5564296, Glyoxalase I in Aedes aegypti

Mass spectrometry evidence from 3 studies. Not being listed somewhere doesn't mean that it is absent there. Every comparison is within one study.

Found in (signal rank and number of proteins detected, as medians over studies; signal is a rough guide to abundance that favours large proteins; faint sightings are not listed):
* Aag-2 cells  no. 240 of 1400 (1 study)
* Aag-2 cells (Aedes aegypti with Chikungunya virus)  no. 300 of 1300 (1 study)
* adult female  no. 240 of 450 (1 study)
* embryo (Aedes aegypti with Wolbachia pipientis)  no. 510 of 1000 (1 study)
* larva  no. 460 of 860 (1 study)